Protein KTI12 homolog (Kti12) in Rattus norvegicus [Q5I0L7]

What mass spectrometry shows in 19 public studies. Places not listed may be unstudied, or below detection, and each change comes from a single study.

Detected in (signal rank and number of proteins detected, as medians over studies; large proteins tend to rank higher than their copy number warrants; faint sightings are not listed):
spinal cord  #2300 of 6000 (2 studies, 1300 to 3400)
astrocytes  #2400 of 3700 (1 study)
PC12 cells  #2500 of 3900 (1 study)
submandibular gland  #2700 of 4700 (1 study)
hippocampus  #4000 of 8500 (2 studies, 3600 to 4500)
INS-1 cells  #3100 of 4600 (1 study)
INS-1E cells  #4700 of 10000 (1 study)
heart  #3600 of 5700 (2 studies, 2900 to 4300)
neurointermediate lobe of pituitary  #4300 of 7400 (2 studies, 4000 to 4600)
heart primordium  #4300 of 7200 (1 study)
primitive heart tube  #4300 of 7100 (1 study)
NR8383 cells  #4000 of 6000 (1 study)
frontal cortex  #4500 of 6700 (1 study)
bone marrow mesenchymal stromal cells  #5000 of 7300 (1 study)

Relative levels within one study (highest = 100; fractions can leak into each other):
fractions of INS-1E cells: cytoplasm 100, whole 35, membranes 4, nucleus 4

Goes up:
ATG5 knockout vs wild type, in rat PC12 cells (total cell lysate): quantified only in ATG5 KO (n=3)

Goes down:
angiotumoroid (tumor cells plus microvascular fragments) vs microvascular fragment spheroid, in angiotumoroids of primary rat breast tumor cells co-cultured with adipose-derived microvascular fragments in low-attachment culture vs spheroids of rat adipose-derived microvascular fragments grown in low-attachment culture: 2-fold (n=4)

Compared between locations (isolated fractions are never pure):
cytoplasm vs total lysate, in Rattus norvegicus INS-1E cells: 2.3-fold higher (n=3)
membrane fraction vs total lysate, in Rattus norvegicus INS-1E cells: 10-fold lower (n=3)
nucleus vs total lysate, in Rattus norvegicus INS-1E cells: 8.5-fold lower (n=3)